== Gallus gallus Phospholipase B-like (PLBD2) ==

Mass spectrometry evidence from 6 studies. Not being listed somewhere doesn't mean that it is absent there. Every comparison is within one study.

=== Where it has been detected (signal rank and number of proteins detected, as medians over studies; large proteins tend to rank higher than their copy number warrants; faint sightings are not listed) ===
  brain [rank 2000 of 6300 (1 study)]
  liver [rank 1900 of 5300 (1 study)]
  bursa of Fabricius (Gallus gallus with Reticuloendotheliosis virus) [rank 2800 of 5600 (1 study)]
  midbrain [rank 3600 of 5800 (1 study)]

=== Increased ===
  chondrogenic micromass cultures from chicken embryonic limb bud chondroprogenitor cells; day 15 vs day 1 of chondrogenic culture: 3.5-fold (n=3)
  chondrogenic micromass cultures from chicken embryonic limb bud chondroprogenitor cells; day 6 vs day 1 of chondrogenic culture: 3.6-fold (n=3)

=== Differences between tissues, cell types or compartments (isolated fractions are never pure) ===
  Gallus gallus embryo cells; migrasomes (collagen) vs cell body: 2-fold higher (n=3)
  Gallus gallus embryo cells; migrasomes (trypsin) vs cell body: 2.1-fold higher (n=2)